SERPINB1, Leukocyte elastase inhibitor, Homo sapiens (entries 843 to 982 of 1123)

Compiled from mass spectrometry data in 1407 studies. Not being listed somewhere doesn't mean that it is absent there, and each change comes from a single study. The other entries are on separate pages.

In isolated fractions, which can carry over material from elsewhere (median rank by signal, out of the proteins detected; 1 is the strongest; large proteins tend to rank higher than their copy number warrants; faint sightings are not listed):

• SiHa cells, cytoplasm	no. 490 of 2200 (1 study)
• dental pulp stem cells, culture medium	no. 510 of 2300 (1 study)
• H2228 cells, culture medium	no. 390 of 1300 (1 study)
• fibroblasts, cytosol	no. 860 of 6100 (1 study)
• PANC-1 cells, culture medium	no. 440 of 1600 (1 study)
• blood plasma, extracellular vesicles	no. 490 of 2000 (4 studies, 250 to 690)
• cerebrospinal fluid, bead-enriched fraction	no. 420 of 1500 (1 study)
• aorta, heparin cation exchange peak	no. 480 of 1900 (1 study)
• aorta, whole extract	no. 500 of 2000 (1 study)
• MCF7 cells, extracellular vesicles	no. 580 of 2600 (1 study)
• bone marrow mesenchymal stromal cells, culture medium	no. 500 of 1900 (1 study)
• stem cells from human exfoliated deciduous teeth, culture medium	no. 520 of 2100 (1 study)
• SUIT-2 cells, culture medium	no. 500 of 1900 (1 study)
• fibroblasts, cytosol (Homo sapiens with Murine respirovirus)	no. 880 of 5900 (1 study)
• A549 cells, late endosomes (Homo sapiens with Influenza A virus)	no. 1000 of 7200 (1 study)
• JEG-3 cells, extracellular vesicles (Homo sapiens with Zika virus)	no. 480 of 1600 (1 study)
• engineered vascular tissue, soluble extract	no. 1100 of 8100 (1 study)
• amniotic fluid, extracellular vesicles	no. 710 of 3400 (3 studies, 570 to 940)
• HCT116 cells, cytoplasm	no. 670 of 3000 (2 studies, 400 to 950)
• HNSCC cell lines, culture medium	no. 680 of 3000 (1 study)
• myotubes, culture medium	no. 620 of 2500 (1 study)
• skin, amyloid fibril extract	no. 540 of 1900 (1 study)
• plasma cells, cell surface	no. 740 of 3500 (1 study)
• lung, soluble fraction	no. 640 of 2300 (1 study)
• spinal cord, synaptoneurosomes	no. 1100 of 5500 (1 study)
• BxPC-3 cells, culture medium	no. 760 of 2600 (1 study)
• engineered vascular tissue, ECM-enriched extract (guanidine)	no. 1300 of 7800 (1 study)
• retina, RIPA buffer extract	no. 1100 of 4600 (1 study)
• IMR-90 cells, soluble fraction	no. 1600 of 7100 (1 study)

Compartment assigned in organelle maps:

• cytosol	U2OS cells, NCI-H2009 cells, Flp-In 293 cells, HFFF2 cells, HEK293 cells, SGBS adipocytes, SGBS preadipocytes, THP-1 cells, HaCaT cells, iPSC-CMs, CFBE41o- cells, A549 cells

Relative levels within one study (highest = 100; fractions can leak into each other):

• biliary tract cancer cell lines 100, large intestine cancer cell lines 80, stomach cancer cell lines 78, kidney cancer cell lines 54, down to soft tissue cancer cell lines 8
• HCC70 cells 100, HCC1937 cells 66, HCC1954 cells 41, MCF7 cells 38, down to BT-549 cells 25
• SUM149PT cells 100, HCC38 cells 31, BT-20 cells 29, MDA-MB-157 cells 27, down to T47D cells 15
• MDA-MB-231 cells 100, MDA-MB-468 cells 73, HCC1937 cells 38, MDA-MB-453 cells 27, down to BT-549 cells 17
• Kupffer cells 100, liver sinusoidal endothelial cells 4, hepatocytes 3, hepatic stellate cells 2
• foreskin fibroblasts 100, induced pluripotent stem cells 21, embryoid bodies 17
• HT-29 cells 100, RKO cells 19, induced pluripotent stem cells 11
• foreskin fibroblasts 100, embryoid bodies 52, embryonic stem cells 49
• foreskin fibroblasts 100, embryoid bodies 77, embryonic stem cells 47
• TOM-1 cells cell surface 100, SUP-B15 cells cell surface 38, BV-173 cells cell surface 11, SEM cells cell surface 9
• ME-1 cells 100, Kasumi-1 cells 88, OCI-AML5 cells 57, UT-7 cells 52, down to HL-60 cells 5
• SK-MEL-1 cells 100, SH-4 cells 29, A375 cells 23, G-361 cells 19, down to SK-MEL-3 cells 3
• RPMI-8402 cells 100, TMD5 cells 76, MHH-CALL-3 cells 54, SUP-B15 cells 53, down to 697 cells 7
• TT cells 100, SU.86.86 cells 14, KYSE-270 cells 1
• PL45 cells 100, AsPC-1 cells 89, MIA PaCa-2 cells 14, Hs 766T cells 8
• HCT116 cells 100, U2OS cells 32, HEK293T cells 30, RPE1 cells 24
• HuH-6 cells 100, Hep3B cells 79, PLC/PRF/5 cells 78, SNU-387 cells 77, down to HLE cells 3
• A431 cells 100, K562 cells 75, NCI-H1975 cells 47, MCF7 cells 31, down to SK-MEL-147 cells 16
• colorectal cancer cell lines culture medium 100, pancreatic cancer cell lines culture medium 90, cancer-associated fibroblasts culture medium 70, lung cancer cell lines culture medium 49
• AsPC-1 cells 100, SW1990 cells 62, Panc 10.05 cells 57, HPAC cells 47, down to PANC-1 cells 12
• HepG2 cells 100, A549 cells 68, K562 cells 60, RKO cells 25, down to Jurkat cells 1
• Huh-6 cells 100, Hep3B cells 79, PLC/PRF/5 cells 77, SNU-387 cells 77, down to HLE cells 3
• NCI-H1975 cells culture medium 100, NCI-H1437 cells culture medium 60, NCI-H23 cells culture medium 4
• PANC-1 cells 100, PANC-1 and stellate cell co-culture 88, pancreatic stellate cells 14
• CaOV3 cells 100, SK-OV-3 cells 69, OVSAHO cells 62, KURAMOCHI cells 53, down to ES-2 cells 31
• red blood cells 100, reticulocytes 45, bone marrow reticulocytes 30
• MOLM-16 cells 100, K562 cells 14, NOMO-1 cells 5
• MDA-MB-231 cells 100, MCF10A cells 18, BT-549 cells 3
• fractions of MDA-MB-231 cells: large extracellular vesicles 100, blebbisomes 74, motile vesicles 71, small extracellular vesicles 47

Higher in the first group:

• 22Rv1 prostate cancer cells vs benign RWPE-1 cells, both in MEM — human 22Rv1 prostate cancer cells vs human RWPE-1 benign prostate epithelial cells — 2.7x (n=3)
• Entamoeba histolytica infection vs uninfected — 3D intestinal tissue model of human colon — 1.7x (n=3)
• thalidomide-degrader-resistant vs parental — human A1847 ovarian cancer cells — 1.7x (n=4)
• gefitinib (48 h) vs untreated, both with control siRNA — human A431 epidermoid carcinoma cells — 1.3x (n=3)
• actinomycin D + nutlin-3a vs untreated — human A549 lung carcinoma cells (lysate) — 3.1x (n=3)
• bleomycin (60 ug/mL, 72 h) vs DMSO control — human A549 lung adenocarcinoma cells — 1.5x (n=5)
• nsp15 H235A EndoU mutant vs wild-type SARS-CoV-2 (72 h) — human stem cell-derived lung alveolar type II epithelial cells — 1.6x (n=3)
• TGS1 knockdown vs control shRNA — human acute myeloid leukaemia cells — 6.5x (n=3)
• about 26 weeks vs about 20 weeks of gestation — albumin-depleted amniotic fluid from pregnant women — 1.6x (n=7)
• about 31-33 weeks vs about 20 weeks of gestation — albumin-depleted amniotic fluid from pregnant women — 4.2x (n=7)
• about 31-33 weeks vs about 26 weeks of gestation — albumin-depleted amniotic fluid from pregnant women — 2.3x (n=7)
• ulcerative colitis affected area vs control — ascending colon biopsies from pediatric patients — 1.5x (n=30)
• osteogenic induction for 14 days vs growth medium (day 0), mock control cells — human ASC/TERT1 adipose-derived mesenchymal stem cells carrying an empty vector — 2.1x (n=3)
• osteogenic induction for 14 days vs growth medium (day 0), control shRNA cells — human ASC/TERT1 adipose-derived mesenchymal stem cells carrying a control shRNA vector — 2x (n=3)
• activated platelet-rich plasma vs platelet-poor plasma — blood plasma fractions of elderly patients after depletion of abundant proteins — 19x (n=32)
• 7 days storage vs immediate processing, citrate tube — large extracellular vesicles isolated from blood plasma of healthy adults — 3.1x (n=3)
• COVID-19 patients vs healthy controls — high-abundance-protein-depleted serum from adult humans — 1.4x (n=7)
• SARS-CoV-2 infection vs mock, both vehicle-treated — primary normal human bronchial epithelial cells (NHBE) grown in culture — 1.7x (n=6)
• RS-35d (20 µM, 24 h) vs DMSO vehicle — human BxPC-3 pancreatic ductal adenocarcinoma cells — 1.8x (n=3)
• SARS-CoV-2 infection (24 h) vs mock — human Calu-3 cells — 1.7x (n=3)
• hESC-macrophage engraftment vs no macrophages, day 14 — engineered cardiac microtissues from human embryonic stem cell-derived cardiomyocytes and fibroblasts — 1.6x (n=9)
• tazemetostat vs DMSO, wild-type HIV-1 infection — human CD4+ T cells infected in vitro with wild-type HIV-1 — 1.5x (n=6)
• Torin vs DMSO — cultured human cells (FamC set) — 1.3x (n=4)
• STM METTL3 inhibitor vs DMSO — secreted proteins in conditioned medium of cultured human cells — 1.4x (n=4)
• 90 days of differentiation vs undifferentiated stem cells — human neocortex-derived neuroepithelial stem cell cultures — 1.6x (n=3)
• 120 days of differentiation vs undifferentiated stem cells — human neocortex-derived neuroepithelial stem cell cultures — 2.2x (n=2)
• embryoid body differentiation vs undifferentiated stem cells — embryoid bodies differentiated from human HS980 embryonic stem cells vs human HS980 embryonic stem cells — 1.6x (n=3)
• toxic epidermal necrolysis vs healthy skin — pan-cytokeratin-positive keratinocytes laser-microdissected from FFPE skin biopsies of people — 3.1x (n=5)
• conditioned medium from UVA-irradiated NHEK vs from non-irradiated NHEK — human HaCaT keratinocyte cell line — 1.9x (n=7)
• chloroquine vs untreated — human Hap1 cells — 1.6x (n=2)
• COX6B1 knockout vs wild type — human HEK293 cells — 2.2x (n=3)
• ATP5F1B knockout vs wild type — human HEK293 cells — 2.5x (n=3)
• hypoxia (1% O2, 1 week) vs normoxia (21% O2) — human HEK293 wild-type cells — 1.5x (n=3)
• 10 µM tebufenpyrad (24 h) vs DMSO solvent control — culture medium of differentiated human HepaRG cells — 1.7x (n=3)
• day 12 of hepatogenic differentiation vs day 0 undifferentiated — human induced pluripotent stem cells undergoing hepatogenic differentiation — 4.6x (n=4)
• day 12 of HC3X differentiation vs day 0 undifferentiated — human induced pluripotent stem cells undergoing hepatogenic differentiation — 5.5x (n=4)
• day 20 of HC3X differentiation vs day 0 undifferentiated — human induced pluripotent stem cells undergoing hepatogenic differentiation — 14x (n=4)
• venetoclax-azacitidine resistant subline vs parental — human HL-60 acute myeloid leukemia cells — 1.8x (n=4)
• ATRA (10 µM, 72 h) vs no ATRA, wild type — human HL-60 cells — 3.5x (n=2)
• elesclomol with CuCl2 vs vehicle (DMSO) — human HT-1080 fibrosarcoma cells — 1.4x (n=3)
• PHD2 and GSTP1 double knockout vs control — human HT29 colorectal cancer cells — 2.2x (n=3)
• ionizing radiation-induced senescence vs proliferating cells — human hTERT RPE-1 retinal pigment epithelial cells — 1.5x (n=4)
• Zika virus infection vs mock, in empty-vector control cells — human Huh7.5 hepatoma cells transduced with lentivirus — 1.9x (n=4)
• dengue virus 2 infection vs mock, in empty-vector control cells — human Huh7.5 hepatoma cells transduced with lentivirus — 2.1x (n=5)
• replicative senescent vs proliferative — NP-40-soluble fraction of human IMR90 lung fibroblasts — 1.6x (n=4)
• replicative senescent vs proliferative, both ATP-supplemented — NP-40-soluble fraction of human IMR90 lung fibroblasts — 1.6x (n=4)
• serum starvation (0.01% FBS, 1 day) vs complete medium — proliferative early-passage human IMR90 lung fibroblasts — 1.7x (n=3)
• replicative senescence vs proliferative cells — human IMR90 lung fibroblasts — 1.6x (n=4)
• replicative senescence vs proliferative — human IMR90 lung fibroblasts — 1.5x (n=4)
• replicative senescence vs proliferative, both treated with 8 uM Bortezomib for 4 h — human IMR90 lung fibroblasts — 1.6x (n=4)
• induced hepatocytes vs iPSCs, both control — induced hepatocytes differentiated from human iPSCs in culture vs human induced pluripotent stem cells — 5.5x (n=5)
• Ngn2-induced neurons (18 days) vs hiPSCs — human hiPSC-derived Ngn2-induced neurons vs human hiPSCs — 3.1x (n=2)
• day 2 vs day 0 of neuronal differentiation — H9 human embryonic stem cells differentiating into induced neurons by NGN2 induction — 1.5x (n=2)
• day 4 vs day 0 of neuronal differentiation — H9 human embryonic stem cells differentiating into induced neurons by NGN2 induction — 1.6x (n=2)
• day 6 vs day 0 of neuronal differentiation — H9 human embryonic stem cells differentiating into induced neurons by NGN2 induction — 1.5x (n=2)
• day 8 vs day 0 of neuronal differentiation — H9 human embryonic stem cells differentiating into induced neurons by NGN2 induction — 1.4x (n=2); this study has 2 more such comparisons
• 9 days of differentiation vs undifferentiated iPSCs — human iPSC-derived NGN2-induced glial-free excitatory neurons (igNeurons) differentiated from iPSCs — 1.7x (n=3)
• day 40 neurons vs undifferentiated iPSCs — human iPSC-derived NGN2-induced glial-free excitatory neurons (igNeurons) differentiated from iPSCs — 7.8x (n=3)
• day 7 of neuronal induction vs undifferentiated iPSCs — human iPSC-derived cells carrying doxycycline-inducible NGN2, cultured feeder-free — 2.4x (n=3)
• lesional vs non-lesional skin of psoriasis patients — laser-microdissected inner epidermis (excluding stratum corneum) of human skin biopsies — 1.8x (n=8)
• lesional psoriasis skin vs healthy control skin — laser-microdissected inner epidermis (excluding stratum corneum) of human skin biopsies — 2x (n=8)
• Crohn's disease vs healthy control — intestinal biopsies (ileum or colon) from newly diagnosed, treatment-naive patients and healthy controls — 1.5x (n=67)
• day 17 of differentiation vs day 0 — human induced pluripotent stem cells differentiated into keratinocytes in culture — 3.5x (n=5)
• IFNγ plus LPS (48 h) vs untreated — macrophages differentiated from human induced pluripotent stem cells — 2.4x (n=3)
• IFNγ plus LPS vs IL-4 (48 h) — macrophages differentiated from human induced pluripotent stem cells — 2.2x (n=3)
• day 7 of neuronal differentiation vs undifferentiated iPSCs — human KOLF2.1J iPSCs differentiated into neurons in culture — 1.9x (n=5)
• day 10 of neuronal differentiation vs undifferentiated iPSCs — human KOLF2.1J iPSCs differentiated into neurons in culture — 2.4x (n=5)
• day 14 of neuronal differentiation vs undifferentiated iPSCs — human KOLF2.1J iPSCs differentiated into neurons in culture — 2.5x (n=5)
• day 21 of neuronal differentiation vs undifferentiated iPSCs — human KOLF2.1J iPSCs differentiated into neurons in culture — 2.2x (n=5)
• day 28 of neuronal differentiation vs undifferentiated iPSCs — human KOLF2.1J iPSCs differentiated into neurons in culture — 1.6x (n=5)
• day 4 of differentiation vs day 0 iPSCs — human Ff-I01 iPSCs differentiated into hepatocyte-like cells in 2D culture — 2.1x (n=2)
• day 21 of differentiation vs day 0 iPSCs — human Ff-I01 iPSCs differentiated into hepatocyte-like cells in 2D culture — 3.6x (n=3)
• chronic BRAF-inhibitor resistant vs parental, both DMSO-treated — human K029A melanoma cells — 8.7x (n=3)
• PMA vs untreated, in SNORD127-inactivated cells — human K562 cells with SNORD127 gene inactivated — 1.6x (n=3)
• PMA vs untreated, in SNORD98-inactivated cells — human K562 cells with SNORD98 gene inactivated — 1.6x (n=4)
• ATP6V1E1 knockdown vs non-targeting control — lysosomes isolated by Lyso-IP from human K562 CRISPRi cells (total lysosomal extract) — 1.6x (n=3)
• chromophobe renal cell carcinoma tumour vs adjacent healthy kidney tissue — adjacent non-tumour kidney tissue from patients with chromophobe renal cell carcinoma — 1.8x (n=10)
• differentiation day 3 (72 h) vs proliferating myoblasts (day -1) — immortalized human KM155C25 skeletal muscle satellite cells — 1.4x (n=3)
• differentiation day 4 (96 h) vs proliferating myoblasts (day -1) — immortalized human KM155C25 skeletal muscle satellite cells — 1.6x (n=3)
• hepatocellular carcinoma tumor vs adjacent non-tumor tissue — liver tissue from patients with hepatocellular carcinoma — 2.7x (n=124)
• day 15 of differentiation vs day 0, wild type — human LUHMES cells differentiated towards neurons in culture — 3.4x (n=3)